## ATP23 – Mitochondrial inner membrane protease ATP23 homolog in Homo sapiens

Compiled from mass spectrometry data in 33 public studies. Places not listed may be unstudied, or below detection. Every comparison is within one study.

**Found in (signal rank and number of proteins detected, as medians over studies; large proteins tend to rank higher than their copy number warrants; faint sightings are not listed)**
  HCT116 cells | #4000 of 9700 (2 studies, 2300 to 5600)
  MCF7 and T47D cells | #3800 of 7400 (1 study)
  HT-1080 cells | #4500 of 8900 (1 study)
  MV4-11 cells | #4300 of 7400 (1 study)
  SIG-M5 cells | #4000 of 5800 (1 study)
  leukemic stem/progenitor cells | #4800 of 7800 (1 study)
  T-ALL cells | #4700 of 7500 (1 study)
  K562 cells | #4800 of 7200 (2 studies, 4100 to 5500)
  LPS141 cells | #4600 of 6600 (1 study)
  kidney tubulointerstitium | #4700 of 6800 (1 study)
  KBM-7 cells | #5000 of 7500 (1 study)
  Jurkat cells | #5200 of 8000 (2 studies, 4700 to 5700)
  LS180 cells | #6200 of 11000 (1 study)
  mobilized peripheral blood CD34+ cells | #5600 of 8300 (1 study)
  Huh7 cells | #6400 of 11000 (1 study)
  D283 Med cells | #6200 of 9600 (1 study)
  HEK293 cells | #6000 of 8700 (1 study)
  SNU-C5 cells (Homo sapiens with Escherichia coli) | #6200 of 9100 (1 study)

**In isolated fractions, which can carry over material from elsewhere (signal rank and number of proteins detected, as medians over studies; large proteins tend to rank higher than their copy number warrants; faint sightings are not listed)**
  MOLM-13 cells, mitochondria | #550 of 2100 (1 study)

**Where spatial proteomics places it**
  nucleus | HEK293 cells

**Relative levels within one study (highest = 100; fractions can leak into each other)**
  haematopoietic and lymphoid cancer cell lines 100, bone cancer cell lines 97, soft tissue cancer cell lines 94, breast cancer cell lines 66, down to autonomic ganglia cancer cell lines 19
  BT-549 cells 100, LCC2 cells 74, MCF7 cells 54, SK-BR-3 cells 53, down to HCC1569 cells 37
  T47D cells 100, MCF7 cells 63, HCC1143 cells 59, CAL-51 cells 59, down to SUM149PT cells 47
  COG-LL-317 cells 100, MOLT-13 cells 99, P12-ICHIKAWA cells 92, RPMI-8402 cells 87, down to NALL-1 cells 33

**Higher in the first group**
  human MCF7 breast cancer cells; tamoxifen-resistant (TAMR) cells with 4-hydroxytamoxifen vs parental cells in normal medium: quantified only in TAMR (n=3)
  human pancreatic ductal adenocarcinoma cells; JWJ-01-306 (3 days) vs DMSO: 1.9× (n=3)
  human PaTu-8902 pancreatic cancer cells; 5 uM brequinar (24 h) vs DMSO: 1.5× (n=3)
  human PaTu-8902 pancreatic cancer cells; 500 nM brequinar (7 days) vs DMSO: 2.3× (n=3)
  human PaTu-8902 pancreatic cancer cells; 5 uM brequinar (7 days) vs DMSO: 2.7× (n=3)
  human SW620 colorectal adenocarcinoma cells vs human SW480 colorectal adenocarcinoma cells; SW620 vs SW480 cells: 1.7× (n=3)
  human naive pluripotent stem cells differentiated in 2D culture toward trophectoderm; 2% DMSO vs N2B27 medium without DMSO: 1.5×
  human U937 promonocytic cells; DON plus prostratin vs untreated: 1.3× (n=3)

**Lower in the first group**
  human HEK293 wild-type cells; hypoxia (1% O2, 1 week) vs normoxia (21% O2): 1.8× (n=3)
  human HEK293T cells; chronic heat stress 39 °C for 4 days vs 37 °C, wild type: 2.3× (n=3)
  human HEK293T cells; chronic heat stress 39 °C for 4 days vs 37 °C, Hsp90α knockout: 1.9× (n=3)
  early-stage non-small cell lung cancer tumours; large cell neuroendocrine carcinoma vs adenocarcinoma: 1.3× (n=10)
  in vitro differentiated human SGBS adipocytes; 10 µM TBBPA vs DMSO (8 days): 1.9× (n=4)
  human U1 promonocytic cells latently infected with HIV-1; prostratin vs untreated: 1.4× (n=3)

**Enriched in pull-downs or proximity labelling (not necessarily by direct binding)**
  GFP pull-downs from human cells; full-length MKLP2-GFP pull-down vs GFP alone: quantified only in MKLP2 full-length (n=3)
  anti-His pull-downs from human HEK293T Flp-In T-REx cells after DSP cross-linking and digitonin lysis; AFG3L2 E408Q-His pull-down vs cells without His-tagged bait: 3× (n=4)